LOC123097611 (HIT domain-containing protein), Triticum aestivum

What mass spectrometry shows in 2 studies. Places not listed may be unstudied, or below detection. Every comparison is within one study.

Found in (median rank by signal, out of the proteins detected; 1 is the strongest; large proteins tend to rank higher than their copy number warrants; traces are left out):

• root | no. 820 of 6100 (1 study)
• leaf | no. 950 of 4100 (1 study)

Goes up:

• drought (20% PEG-6000, 8 days) vs control, in leaves of hydroponically grown wheat seedlings (cultivar Leningradskaya 6): 1.4-fold (n=3)